Title: Nucleoporin NUP35 (DUSP19), Sus scrofa

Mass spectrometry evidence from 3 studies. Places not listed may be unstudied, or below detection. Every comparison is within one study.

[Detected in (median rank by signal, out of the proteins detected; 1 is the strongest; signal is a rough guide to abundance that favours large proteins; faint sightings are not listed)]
  sperm; rank 440 of 1300 (1 study)
  pancreatic ductal organoids; rank 2300 of 8300 (1 study)
  pancreas; rank 3800 of 6900 (1 study)